Danio rerio pleca – Plectin isoform X1

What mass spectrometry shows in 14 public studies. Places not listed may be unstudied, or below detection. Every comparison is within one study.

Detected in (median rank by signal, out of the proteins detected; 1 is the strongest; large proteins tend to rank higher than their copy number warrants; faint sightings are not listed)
larval trunk  rank 210 of 5700 (1 study)
atrium  rank 240 of 5300 (1 study)
ventricle  rank 310 of 5000 (1 study)
PAC2 cells  rank 400 of 6400 (1 study)
eye  rank 440 of 2700 (1 study)
embryo  rank 630 of 4600 (2 studies, 560 to 690)
sperm  rank 900 of 4700 (1 study)
tectum and habenula  rank 470 of 720 (1 study)
telencephalon  rank 490 of 700 (1 study)
gastrointestinal tract  rank 930 of 1700 (1 study)
larva  rank 920 of 1300 (1 study)
liver  rank 2800 of 5200 (1 study)

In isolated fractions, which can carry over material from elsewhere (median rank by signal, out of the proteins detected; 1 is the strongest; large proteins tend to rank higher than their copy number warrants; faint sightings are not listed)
lens, nucleus  rank 120 of 1500 (1 study)
skeletal muscle, mitochondria  rank 100 of 1100 (1 study)
lens, cortex  rank 230 of 1600 (1 study)

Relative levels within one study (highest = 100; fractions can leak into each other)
fractions of heart ventricle: decellularized extracellular matrix 100, half-decellularized extracellular matrix 63

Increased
zebrafish PAC2 embryonic cell line cultured cells | day 28 (late stationary phase) vs day 4 (early exponential phase) | 1.5x (n=3)

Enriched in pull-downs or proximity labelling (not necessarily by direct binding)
ventricles of adult zebrafish hearts | fully decellularized vs native whole ventricles | quantified only in fully decellularized (n=3)
ventricles of adult zebrafish hearts | half-decellularized vs native whole ventricles | quantified only in half decellularized (n=3)

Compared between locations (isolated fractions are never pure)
lens of adult wild-type AB zebrafish | lens nucleus vs lens cortex | 2.2x higher (n=3)